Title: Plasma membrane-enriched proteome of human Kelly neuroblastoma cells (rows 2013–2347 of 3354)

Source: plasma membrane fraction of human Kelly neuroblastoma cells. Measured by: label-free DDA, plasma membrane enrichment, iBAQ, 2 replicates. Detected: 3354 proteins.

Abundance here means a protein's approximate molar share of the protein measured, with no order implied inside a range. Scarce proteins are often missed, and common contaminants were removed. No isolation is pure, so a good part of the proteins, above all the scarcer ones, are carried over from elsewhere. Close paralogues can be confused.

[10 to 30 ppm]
  ABCA2, ATP-binding cassette sub-family A member 2 | usual location: endosome membrane and lysosome
  ACTN1, Alpha-actinin-1 | usual location: cytoplasm and cytoskeleton
  ADAM23, Disintegrin and metalloproteinase domain-containing protein 23 | usual location: cell membrane and secreted
  ADAM9, Disintegrin and metalloproteinase domain-containing protein 9 | usual location: cell membrane and secreted
  ADCY3, Adenylate cyclase type 3 | usual location: cell membrane and cytoplasm
  ADCY6, Adenylate cyclase type 6 | usual location: cell membrane and cell projection
  ADCY7, Adenylate cyclase type 7 | usual location: membrane
  ADCY9, Adenylate cyclase type 9 | usual location: cell membrane
  AFAP1, Actin filament-associated protein 1 | usual location: cytoplasm and cytoskeleton
  AIP, AH receptor-interacting protein | usual location: cytoplasm
  ALG6, Dolichyl pyrophosphate Man9GlcNAc2 alpha-1,3-glucosyltransferase | usual location: endoplasmic reticulum
  AP3S1, AP-3 complex subunit sigma-1 | usual location: Golgi and cytoplasmic vesicle membrane
  APPL1, DCC-interacting protein 13-alpha | usual location: early endosome membrane and nucleus
  ARHGEF7, Rho guanine nucleotide exchange factor 7 | usual location: cell junction and focal adhesion
  ARID1B, AT-rich interactive domain-containing protein 1B | usual location: nucleus
  ARMCX2, Armadillo repeat-containing X-linked protein 2 | usual location: mitochondrion
  ASPHD1, Aspartate beta-hydroxylase domain-containing protein 1 | usual location: membrane
  ASPSCR1, Tether containing UBX domain for GLUT4 | usual location: endomembrane system and endoplasmic reticulum
  BNIP3, BCL2/adenovirus E1B 19 kDa protein-interacting protein 3 | usual location: mitochondrion
  BNIP3L, BCL2/adenovirus E1B 19 kDa protein-interacting protein 3-like | usual location: nucleus and endoplasmic reticulum
  BORCS5, BLOC-1-related complex subunit 5 | usual location: lysosome
  C1GALT1C1, C1GALT1-specific chaperone 1 | usual location: membrane
  CAB39, Calcium-binding protein 39 | usual location: cytoplasm
  CADM3, Cell adhesion molecule 3 | usual location: cell membrane and cell junction
  CALCOCO1, Calcium-binding and coiled-coil domain-containing protein 1 | usual location: cytoplasm and nucleus
  CAPN1, Calpain-1 catalytic subunit | usual location: cytoplasm and cell membrane
  CAPNS1, Calpain small subunit 1 | usual location: cytoplasm and cell membrane
  CBX5, Chromobox protein homolog 5 | usual location: nucleus and chromosome
  CCDC90B, Coiled-coil domain-containing protein 90B, mitochondrial | usual location: mitochondrion
  CD2BP2, CD2 antigen cytoplasmic tail-binding protein 2 | usual location: cytoplasm and nucleus
  CDC23, Cell division cycle protein 23 homolog
  CERK, Ceramide kinase | usual location: cytoplasm and cell membrane
  CFAP20, Cilia- and flagella-associated protein 20 | usual location: nucleus and cytoplasm
  CHML, Rab proteins geranylgeranyltransferase component A 2 | usual location: cytoplasm and cytosol
  CHRNA3, Neuronal acetylcholine receptor subunit alpha-3 | usual location: synaptic cell membrane and cell membrane
  CHRNB4, Neuronal acetylcholine receptor subunit beta-4 | usual location: synaptic cell membrane and cell membrane
  CHTOP, Chromatin target of PRMT1 protein | usual location: nucleus and nucleolus
  CIAO1, Probable cytosolic iron-sulfur protein assembly protein CIAO1 | usual location: cytoplasm
  CLCN6, H(+)/Cl(-) exchange transporter 6 | usual location: late endosome membrane
  CLN5, Bis(monoacylglycero)phosphate synthase CLN5 | usual location: lysosome and membrane
  CMSS1, Protein CMSS1
  CNOT9, CCR4-NOT transcription complex subunit 9 | usual location: nucleus and cytoplasm
  CNRIP1, CB1 cannabinoid receptor-interacting protein 1
  CNST, Consortin | usual location: cell membrane and Golgi
  COL6A1, Collagen alpha-1(VI) chain | usual location: secreted and extracellular space
  COMMD9, COMM domain-containing protein 9 | usual location: nucleus and cytoplasmic vesicle
  COPG2, Coatomer subunit gamma-2 | usual location: cytoplasm and cytosol
  COPS2, COP9 signalosome complex subunit 2 | usual location: cytoplasm and nucleus
  COPS6, COP9 signalosome complex subunit 6 | usual location: nucleus and cytoplasm
  COQ8A, Atypical kinase COQ8A, mitochondrial | usual location: mitochondrion
  CORO1A, Coronin-1A | usual location: cytoplasm and cytoskeleton
  CRELD2, Protein disulfide isomerase CRELD2 | usual location: endoplasmic reticulum
  CRTAP, Cartilage-associated protein | usual location: secreted and extracellular space
  CRYZ, Quinone oxidoreductase | usual location: cytoplasm
  CSNK1G1, Casein kinase I isoform gamma-1 | usual location: cytoplasm
  CSNK1G2, Casein kinase I isoform gamma-2 | usual location: cytoplasm and cell cortex
  CSNK2A2, Casein kinase II subunit alpha' | usual location: nucleus and cytoplasm
  CTTNBP2NL, CTTNBP2 N-terminal-like protein | usual location: cell projection and lamellipodium
  DARS2, Aspartate--tRNA ligase, mitochondrial | usual location: mitochondrion
  DCBLD2, Discoidin, CUB and LCCL domain-containing protein 2 | usual location: membrane
  DCTN1, Dynactin subunit 1 | usual location: cytoplasm and cytoskeleton
  DDR1, Epithelial discoidin domain-containing receptor 1 | usual location: cell membrane and secreted
  DDX19A, ATP-dependent RNA helicase DDX19A | usual location: cytoplasm and nucleus
  DEK, Protein DEK | usual location: nucleus
  DHRS1, Dehydrogenase/reductase SDR family member 1 | usual location: endoplasmic reticulum
  DKC1, H/ACA ribonucleoprotein complex subunit DKC1 | usual location: nucleus and nucleolus
  DLD, Dihydrolipoyl dehydrogenase, mitochondrial | usual location: mitochondrion and nucleus
  DLG4, Disks large homolog 4 | usual location: cell membrane and postsynaptic density
  DLST, Dihydrolipoyllysine-residue succinyltransferase component of 2-oxoglutarate dehydrogenase complex, mitochondrial | usual location: mitochondrion and nucleus
  DNAJB1, DnaJ homolog subfamily B member 1 | usual location: cytoplasm and nucleus
  DNAJB14, DnaJ homolog subfamily B member 14 | usual location: endoplasmic reticulum and nucleus
  DNAJC16, DnaJ homolog subfamily C member 16 | usual location: endoplasmic reticulum
  DNAJC7, DnaJ homolog subfamily C member 7 | usual location: cytoplasm and nucleus
  DNMT1, DNA (cytosine-5)-methyltransferase 1 | usual location: nucleus
  DPP6, A-type potassium channel modulatory protein DPP6 | usual location: cell membrane
  ECI1, Enoyl-CoA delta isomerase 1, mitochondrial | usual location: mitochondrion
  EDC4, Enhancer of mRNA-decapping protein 4 | usual location: cytoplasm and p-body
  EFR3A, Protein EFR3 homolog A | usual location: cell membrane and cytoplasm
  EIF1AY, Eukaryotic translation initiation factor 1A, Y-chromosomal | usual location: cytoplasm
  EIF2A, Eukaryotic translation initiation factor 2A
  EIF2B1, Translation initiation factor eIF2B subunit alpha | usual location: cytoplasm and cytosol
  EIF3H, Eukaryotic translation initiation factor 3 subunit H | usual location: cytoplasm
  EIF4B, Eukaryotic translation initiation factor 4B
  ELAPOR1, Endosome/lysosome-associated apoptosis and autophagy regulator 1 | usual location: cell membrane and late endosome membrane
  ELAPOR2, Endosome/lysosome-associated apoptosis and autophagy regulator family member 2 | usual location: cell membrane
  ERBIN, Erbin | usual location: cell junction and hemidesmosome
  ETF1, Eukaryotic peptide chain release factor subunit 1 | usual location: cytoplasm
  EXOC4, Exocyst complex component 4 | usual location: midbody and midbody ring
  FAM210B, Protein FAM210B, mitochondrial | usual location: mitochondrion
  FAM234B, Protein FAM234B | usual location: membrane and Golgi
  FAM8A1, Protein FAM8A1 | usual location: membrane
  FBLN1, Fibulin-1 | usual location: secreted and extracellular space
  FBXO45, F-box/SPRY domain-containing protein 1 | usual location: secreted and postsynaptic cell membrane
  FBXW11, F-box/WD repeat-containing protein 11 | usual location: cytoplasm and nucleus
  FKBP14, Peptidyl-prolyl cis-trans isomerase FKBP14 | usual location: endoplasmic reticulum
  FKBP7, Peptidyl-prolyl cis-trans isomerase FKBP7 | usual location: endoplasmic reticulum
  FOXRED1, FAD-dependent oxidoreductase domain-containing protein 1 | usual location: mitochondrion
  FTH1, Ferritin heavy chain | usual location: cytoplasm and lysosome
  G3BP2, Ras GTPase-activating protein-binding protein 2 | usual location: cytoplasm and stress granule
  GALC, Galactocerebrosidase | usual location: lysosome
  GALNT11, Polypeptide N-acetylgalactosaminyltransferase 11 | usual location: Golgi
  GALNT13, Polypeptide N-acetylgalactosaminyltransferase 13 | usual location: Golgi
  GALNT16, Polypeptide N-acetylgalactosaminyltransferase 16 | usual location: Golgi
  GCFC2, Intron Large complex component GCFC2 | usual location: nucleus and nucleoplasm
  GLA, Alpha-galactosidase A | usual location: lysosome
  GNPTG, N-acetylglucosamine-1-phosphotransferase subunit gamma | usual location: secreted and Golgi
  GPHN, Gephyrin | usual location: postsynaptic cell membrane and cell membrane
  GPR180, Integral membrane protein GPR180 | usual location: membrane
  GPS1, COP9 signalosome complex subunit 1 | usual location: cytoplasm and nucleus
  GRN, Progranulin | usual location: secreted and lysosome
  GSDME, Gasdermin-E | usual location: cell membrane and cytoplasm
  GSTO1, Glutathione S-transferase omega-1 | usual location: cytoplasm and cytosol
  GTF2E2, Transcription initiation factor IIE subunit beta | usual location: nucleus
  GTF3C2, General transcription factor 3C polypeptide 2 | usual location: nucleus
  GTF3C5, General transcription factor 3C polypeptide 5 | usual location: nucleus
  GUSB, Beta-glucuronidase | usual location: lysosome
  GXYLT1, Glucoside xylosyltransferase 1 | usual location: membrane
  GYG1, Glycogenin-1 | usual location: cytoplasm and nucleus
  HAT1, Histone acetyltransferase type B catalytic subunit | usual location: nucleus and mitochondrion
  HDAC6, Protein deacetylase HDAC6 | usual location: cytoplasm and cytoskeleton
  HIKESHI, Protein Hikeshi | usual location: cytoplasm and cytosol
  HINT3, Adenosine 5'-monophosphoramidase HINT3 | usual location: cytoplasm and nucleus
  HMGCS1, Hydroxymethylglutaryl-CoA synthase, cytoplasmic | usual location: cytoplasm
  HMGN1, Non-histone chromosomal protein HMG-14 | usual location: nucleus and cytoplasm
  HNRNPUL2, Heterogeneous nuclear ribonucleoprotein U-like protein 2 | usual location: nucleus
  HP1BP3, Heterochromatin protein 1-binding protein 3 | usual location: nucleus and chromosome
  HSPA14, Heat shock 70 kDa protein 14 | usual location: cytoplasm and cytosol
  HSPBP1, Hsp70-binding protein 1
  HYCC1, Hyccin | usual location: cytoplasm and cytosol
  HYPK, Huntingtin-interacting protein K | usual location: nucleus and cytoplasm
  INPP5A, Inositol polyphosphate-5-phosphatase A | usual location: cell membrane and cell projection
  ISYNA1, Inositol-3-phosphate synthase 1 | usual location: cytoplasm
  ITGA11, Integrin alpha-11 | usual location: membrane
  JAG2, Protein jagged-2 | usual location: membrane
  JAK1, Tyrosine-protein kinase JAK1 | usual location: endomembrane system
  KCNIP4, Kv channel-interacting protein 4 | usual location: cell membrane and cytoplasm
  KDSR, 3-ketodihydrosphingosine reductase | usual location: endoplasmic reticulum
  KIF26B, Kinesin-like protein KIF26B | usual location: cytoplasm and cytoskeleton
  KPNA1, Importin subunit alpha-5 | usual location: cytoplasm and nucleus
  KPNA6, Importin subunit alpha-7
  LACTB2, Endoribonuclease LACTB2 | usual location: mitochondrion
  LAMC1, Laminin subunit gamma-1 | usual location: secreted and extracellular space
  LCP1, Plastin-2 | usual location: cytoplasm and cytoskeleton
  LDLR, Low-density lipoprotein receptor | usual location: cell membrane and membrane
  LIMS1, LIM and senescent cell antigen-like-containing domain protein 1 | usual location: cell junction and focal adhesion
  LPCAT4, Lysophospholipid acyltransferase LPCAT4 | usual location: endoplasmic reticulum
  LRP8, Low-density lipoprotein receptor-related protein 8 | usual location: cell membrane and secreted
  LRRC40, Leucine-rich repeat-containing protein 40
  LRRC4B, Leucine-rich repeat-containing protein 4B | usual location: membrane and presynaptic cell membrane
  LTBR, Tumor necrosis factor receptor superfamily member 3 | usual location: membrane
  LZIC, Protein LZIC
  MAPKAP1, Target of rapamycin complex 2 subunit MAPKAP1 | usual location: cell membrane and endoplasmic reticulum
  MCC, Colorectal mutant cancer protein | usual location: cell membrane and cell projection
  MFSD8, Major facilitator superfamily domain-containing protein 8 | usual location: endosome membrane and lysosome
  MGRN1, E3 ubiquitin-protein ligase MGRN1 | usual location: early endosome and cytoplasm
  MIEF1, Mitochondrial dynamics protein MIEF1 | usual location: mitochondrion
  MINPP1, Multiple inositol polyphosphate phosphatase 1 | usual location: endoplasmic reticulum and secreted
  MPST, 3-mercaptopyruvate sulfurtransferase | usual location: cytoplasm and mitochondrion
  MRPL10, Large ribosomal subunit protein uL10m | usual location: mitochondrion
  MRPL19, Large ribosomal subunit protein bL19m | usual location: mitochondrion
  MRPL22, Large ribosomal subunit protein uL22m | usual location: mitochondrion
  MRPL34, Large ribosomal subunit protein bL34m | usual location: mitochondrion
  MRPL39, Large ribosomal subunit protein mL39 | usual location: mitochondrion
  MRPS18B, Small ribosomal subunit protein mS40 | usual location: mitochondrion
  MRPS7, Small ribosomal subunit protein uS7m | usual location: mitochondrion
  MRTO4, mRNA turnover protein 4 homolog | usual location: nucleus and nucleolus
  MSI2, RNA-binding protein Musashi homolog 2 | usual location: cytoplasm
  MTHFD2, Bifunctional methylenetetrahydrofolate dehydrogenase/cyclohydrolase, mitochondrial | usual location: mitochondrion
  MTX3, Metaxin-3 | usual location: mitochondrion
  NASP, Nuclear autoantigenic sperm protein | usual location: cytoplasm and nucleus
  NCS1, Neuronal calcium sensor 1 | usual location: Golgi and postsynaptic density
  NDFIP2, NEDD4 family-interacting protein 2 | usual location: endosome membrane and Golgi
  NDUFAF1, Complex I intermediate-associated protein 30, mitochondrial | usual location: mitochondrion
  NDUFB7, NADH dehydrogenase [ubiquinone] 1 beta subcomplex subunit 7 | usual location: mitochondrion
  NEFH, Neurofilament heavy polypeptide | usual location: cytoplasm and cytoskeleton
  NHP2, H/ACA ribonucleoprotein complex subunit 2 | usual location: nucleus and nucleolus
  NIP7, 60S ribosome subunit biogenesis protein NIP7 homolog | usual location: nucleus and nucleolus
  NKAIN1, Sodium/potassium-transporting ATPase subunit beta-1-interacting protein 1 | usual location: cell membrane
  NKRF, NF-kappa-B-repressing factor | usual location: nucleus and nucleolus
  NMD3, 60S ribosomal export protein NMD3 | usual location: cytoplasm and nucleus
  NOP16, Nucleolar protein 16 | usual location: nucleus and nucleolus
  NOP9, Nucleolar protein 9
  NSFL1C, NSFL1 cofactor p47 | usual location: nucleus and Golgi
  NSUN2, RNA cytosine C(5)-methyltransferase NSUN2 | usual location: nucleus and nucleolus
  NUP107, Nuclear pore complex protein Nup107 | usual location: nucleus and nuclear pore complex
  NUP54, Nucleoporin p54 | usual location: nucleus and nuclear pore complex
  NUP88, Nuclear pore complex protein Nup88 | usual location: nucleus and nuclear pore complex
  NXF1, Nuclear RNA export factor 1 | usual location: nucleus and nucleoplasm
  OAT, Ornithine aminotransferase, mitochondrial | usual location: mitochondrion
  OLA1, Obg-like ATPase 1 | usual location: cytoplasm and nucleus
  OSTM1, Osteopetrosis-associated transmembrane protein 1 | usual location: lysosome
  P3H4, Endoplasmic reticulum protein SC65 | usual location: endoplasmic reticulum
  PACSIN2, Protein kinase C and casein kinase substrate in neurons protein 2 | usual location: cytoplasm and cytoskeleton
  PCDHB16, Protocadherin beta-16 | usual location: membrane
  PDCD4, Programmed cell death protein 4 | usual location: nucleus and cytoplasm
  PDHX, Pyruvate dehydrogenase protein X component, mitochondrial | usual location: mitochondrion
  PDZD8, PDZ domain-containing protein 8 | usual location: endoplasmic reticulum
  PFDN1, Prefoldin subunit 1
  PHF6, PHD finger protein 6 | usual location: nucleus and nucleolus
  PIGX, GPI alpha-1,4-mannosyltransferase I, stabilizing subunit | usual location: endoplasmic reticulum
  PIN4, Peptidyl-prolyl cis-trans isomerase NIMA-interacting 4 | usual location: nucleus and nucleolus
  PINX1, PIN2/TERF1-interacting telomerase inhibitor 1 | usual location: nucleus and nucleolus
  PIP4K2A, Phosphatidylinositol 5-phosphate 4-kinase type-2 alpha | usual location: cell membrane and nucleus
  PIP5K1A, Phosphatidylinositol 4-phosphate 5-kinase type-1 alpha | usual location: cell membrane and cytoplasm
  PKMYT1, Membrane-associated tyrosine- and threonine-specific cdc2-inhibitory kinase | usual location: endoplasmic reticulum and Golgi
  PKP2, Plakophilin-2 | usual location: nucleus and cell junction
  PLGRKT, Plasminogen receptor (KT) | usual location: cell membrane
  PNN, Pinin | usual location: nucleus and cell junction
  PNPT1, Polyribonucleotide nucleotidyltransferase 1, mitochondrial | usual location: cytoplasm and mitochondrion
  POLR1G, DNA-directed RNA polymerase I subunit RPA34 | usual location: nucleus and nucleolus
  POMGNT1, Protein O-linked-mannose beta-1,2-N-acetylglucosaminyltransferase 1 | usual location: Golgi
  POMGNT2, Protein O-linked-mannose beta-1,4-N-acetylglucosaminyltransferase 2 | usual location: endoplasmic reticulum
  PPAT, Amidophosphoribosyltransferase
  PPFIBP1, Liprin-beta-1 | usual location: cytoplasm and cell cortex
  PPIP5K2, Inositol hexakisphosphate and diphosphoinositol-pentakisphosphate kinase 2 | usual location: cytoplasm and cytosol
  PPOX, Protoporphyrinogen oxidase | usual location: mitochondrion
  PRKCD, Protein kinase C delta type | usual location: cytoplasm and perinuclear region
  PRPSAP1, Phosphoribosyl pyrophosphate synthase-associated protein 1
  PRPSAP2, Phosphoribosyl pyrophosphate synthase-associated protein 2
  PRTG, Protogenin | usual location: membrane
  PXYLP1, 2-phosphoxylose phosphatase 1 | usual location: Golgi
  PYCR2, Pyrroline-5-carboxylate reductase 2 | usual location: cytoplasm and mitochondrion
  RAB27B, Ras-related protein Rab-27B | usual location: membrane and late endosome
  RAB30, Ras-related protein Rab-30 | usual location: membrane and Golgi
  RAB36, Ras-related protein Rab-36 | usual location: Golgi
  RANBP6, Ran-binding protein 6 | usual location: cytoplasm and nucleus
  RANGAP1, Ran GTPase-activating protein 1 | usual location: cytoplasm and nucleus
  RBM4/RBM4B, RNA-binding protein 4 | usual location: nucleus and nucleolus
  RDH13, Retinol dehydrogenase 13 | usual location: mitochondrion
  REEP2, Receptor expression-enhancing protein 2 | usual location: membrane
  RHBDD1, Rhomboid-related protein 4 | usual location: endoplasmic reticulum and mitochondrion
  RMDN1, Regulator of microtubule dynamics protein 1 | usual location: cytoplasm and cytoskeleton
  RND3, Rho-related GTP-binding protein RhoE | usual location: Golgi
  RNF7, RING-box protein 2 | usual location: cytoplasm and nucleus
  ROCK2, Rho-associated protein kinase 2 | usual location: cytoplasm and cell membrane
  RPA1, Replication protein A 70 kDa DNA-binding subunit | usual location: nucleus and pml body
  RRP12, RRP12-like protein | usual location: nucleus and nucleolus
  RRP9, U3 small nucleolar RNA-interacting protein 2 | usual location: nucleus and nucleolus
  RTN4RL2, Reticulon-4 receptor-like 2 | usual location: cell membrane and membrane raft
  S100A13, Protein S100-A13 | usual location: cytoplasm and secreted
  SARM1, NAD(+) hydrolase SARM1 | usual location: cytoplasm and cell projection
  SCAP, Sterol regulatory element-binding protein cleavage-activating protein | usual location: endoplasmic reticulum and Golgi
  SEH1L, Nucleoporin SEH1 | usual location: chromosome and centromere
  SEPTIN5, Septin-5 | usual location: cytoplasm and cytoskeleton
  SEPTIN8, Septin-8 | usual location: cytoplasm and cytoskeleton
  SEZ6L, Seizure 6-like protein | usual location: endoplasmic reticulum
  SFXN2, Sideroflexin-2 | usual location: mitochondrion
  SLC12A4, Solute carrier family 12 member 4 | usual location: cell membrane
  SLC18A3, Vesicular acetylcholine transporter | usual location: cytoplasmic vesicle and secretory vesicle
  SLC20A1, Sodium-dependent phosphate transporter 1 | usual location: cell membrane
  SLC23A2, Solute carrier family 23 member 2 | usual location: cell membrane
  SLC25A26, Mitochondrial S-adenosylmethionine carrier protein | usual location: mitochondrion
  SLC26A6, Solute carrier family 26 member 6 | usual location: cell membrane and apical cell membrane
  SLC2A13, Proton myo-inositol cotransporter | usual location: cell membrane
  SLC2A6, Solute carrier family 2, facilitated glucose transporter member 6 | usual location: lysosome
  SLC30A6, Zinc transporter 6 | usual location: Golgi
  SLC30A9, Proton-coupled zinc antiporter SLC30A9, mitochondrial | usual location: mitochondrion and nucleus
  SLC37A3, Sugar phosphate exchanger 3 | usual location: endoplasmic reticulum and lysosome
  SLC37A4, Glucose-6-phosphate exchanger SLC37A4 | usual location: endoplasmic reticulum
  SLC43A1, Large neutral amino acids transporter small subunit 3 | usual location: cell membrane and apical cell membrane
  SLC9A1, Sodium/hydrogen exchanger 1 | usual location: cell membrane and basolateral cell membrane
  SLIT3, Slit homolog 3 protein | usual location: secreted
  SLMAP, Sarcolemmal membrane-associated protein | usual location: cell membrane and sarcolemma
  SMCR8, Guanine nucleotide exchange protein SMCR8 | usual location: cytoplasm and nucleus
  SMS, Spermine synthase
  SNX4, Sorting nexin-4 | usual location: early endosome membrane
  SNX9, Sorting nexin-9 | usual location: cytoplasmic vesicle membrane and cell membrane
  SORCS2, VPS10 domain-containing receptor SorCS2 | usual location: cell membrane and cell projection
  SPC25, Kinetochore protein Spc25 | usual location: nucleus and chromosome
  SPPL3, Signal peptide peptidase-like 3 | usual location: endoplasmic reticulum and Golgi
  SRP54, Signal recognition particle subunit SRP54 | usual location: nucleus and cytoplasm
  SRP72, Signal recognition particle subunit SRP72 | usual location: cytoplasm and endoplasmic reticulum
  SRPK1, SRSF protein kinase 1 | usual location: cytoplasm and nucleus
  SRSF11, Serine/arginine-rich splicing factor 11 | usual location: nucleus
  SRSF6, Serine/arginine-rich splicing factor 6 | usual location: nucleus
  SSRP1, FACT complex subunit SSRP1 | usual location: nucleus and nucleolus
  ST3GAL6, Type 2 lactosamine alpha-2,3-sialyltransferase | usual location: Golgi
  STAM, Signal transducing adapter molecule 1 | usual location: cytoplasm and early endosome membrane
  STAMBP, STAM-binding protein | usual location: nucleus and membrane
  STIM2, Stromal interaction molecule 2 | usual location: endoplasmic reticulum
  STK16, Serine/threonine-protein kinase 16 | usual location: cytoplasm and perinuclear region
  SUCLA2, Succinate--CoA ligase [ADP-forming] subunit beta, mitochondrial | usual location: mitochondrion
  SUCLG1, Succinate--CoA ligase [ADP/GDP-forming] subunit alpha, mitochondrial | usual location: mitochondrion
  SYVN1, E3 ubiquitin-protein ligase synoviolin | usual location: endoplasmic reticulum
  TANC2, Protein TANC2 | usual location: cell projection and dendritic spine
  TBC1D15, TBC1 domain family member 15 | usual location: cytoplasm
  THOC5, THO complex subunit 5 | usual location: nucleus and cytoplasm
  TIMP3, Metalloproteinase inhibitor 3 | usual location: secreted and extracellular space
  TLN1, Talin-1 | usual location: cell projection and ruffle membrane
  TMCC1, Transmembrane and coiled-coil domains protein 1 | usual location: endoplasmic reticulum
  TMCC3, Transmembrane and coiled-coil domain protein 3 | usual location: endoplasmic reticulum
  TMCO3, Transmembrane and coiled-coil domain-containing protein 3 | usual location: membrane
  TMEM179B, Transmembrane protein 179B | usual location: membrane
  TMEM185B, Transmembrane protein 185B | usual location: membrane
  TMEM209, Transmembrane protein 209 | usual location: membrane and nucleus
  TMEM242, Transmembrane protein 242 | usual location: mitochondrion
  TMEM245, Transmembrane protein 245 | usual location: membrane
  TMEM259, Membralin | usual location: endoplasmic reticulum
  TMEM59L, Transmembrane protein 59-like | usual location: Golgi
  TMEM68, DGAT1/2-independent enzyme synthesizing storage lipids | usual location: endoplasmic reticulum
  TOM1, Target of Myb1 membrane trafficking protein | usual location: cytoplasm and endosome membrane
  TOMM40L, Mitochondrial import receptor subunit TOM40B | usual location: mitochondrion
  TPP2, Tripeptidyl-peptidase 2 | usual location: cytoplasm and nucleus
  TPRG1L, Tumor protein p63-regulated gene 1-like protein | usual location: cytoplasmic vesicle and secretory vesicle
  TRAPPC2B/TRAPPC2, Trafficking protein particle complex subunit 2B | usual location: nucleus and cytoplasm
  TRIM29, Tripartite motif-containing protein 29 | usual location: cytoplasm and lysosome
  TRIM59, Tripartite motif-containing protein 59 | usual location: endoplasmic reticulum
  TSG101, Tumor susceptibility gene 101 protein | usual location: cytoplasm and early endosome membrane
  TSPAN33, Tetraspanin-33 | usual location: cell membrane and cell junction
  TTC19, Tetratricopeptide repeat protein 19, mitochondrial | usual location: mitochondrion
  TUBB4A, Tubulin beta-4A chain | usual location: cytoplasm and cytoskeleton
  TXNRD1, Thioredoxin reductase 1, cytoplasmic | usual location: cytoplasm and nucleus
  TYW1, S-adenosyl-L-methionine-dependent tRNA 4-demethylwyosine synthase TYW1
  UBE2G1, Ubiquitin-conjugating enzyme E2 G1
  UBE2J2, Ubiquitin-conjugating enzyme E2 J2 | usual location: endoplasmic reticulum
  UBE2O, (E3-independent) E2 ubiquitin-conjugating enzyme | usual location: cytoplasm and nucleus
  UBE4B, Ubiquitin conjugation factor E4 B | usual location: cytoplasm and nucleus
  UBL4A, Ubiquitin-like protein 4A | usual location: cytoplasm and cytosol
  UBLCP1, Ubiquitin-like domain-containing CTD phosphatase 1 | usual location: nucleus
  UBQLN2, Ubiquilin-2 | usual location: cytoplasm and nucleus
  UBTF, Nucleolar transcription factor 1 | usual location: nucleus and nucleolus
  UGT8, 2-hydroxyacylsphingosine 1-beta-galactosyltransferase | usual location: membrane and endoplasmic reticulum
  USO1, General vesicular transport factor p115 | usual location: cytoplasm and cytosol
  USP30, Ubiquitin carboxyl-terminal hydrolase 30 | usual location: mitochondrion
  UXS1, UDP-glucuronic acid decarboxylase 1 | usual location: Golgi
  VPS18, Vacuolar protein sorting-associated protein 18 homolog | usual location: late endosome membrane and lysosome
  VPS36, Vacuolar protein-sorting-associated protein 36 | usual location: cytoplasm and endosome
  VPS4A, Vacuolar protein sorting-associated protein 4A | usual location: late endosome membrane and midbody
  WDR12, Ribosome biogenesis protein WDR12 | usual location: nucleus and nucleolus
  XKR7, XK-related protein 7 | usual location: cell membrane
  XPO5, Exportin-5 | usual location: nucleus and cytoplasm
  YARS2, Tyrosine--tRNA ligase, mitochondrial | usual location: mitochondrion
  ZC3HAV1, Zinc finger CCCH-type antiviral protein 1 | usual location: cytoplasm and nucleus
  ZDHHC17, Palmitoyltransferase ZDHHC17 | usual location: Golgi and cytoplasmic vesicle membrane
  ZDHHC6, Palmitoyltransferase ZDHHC6 | usual location: endoplasmic reticulum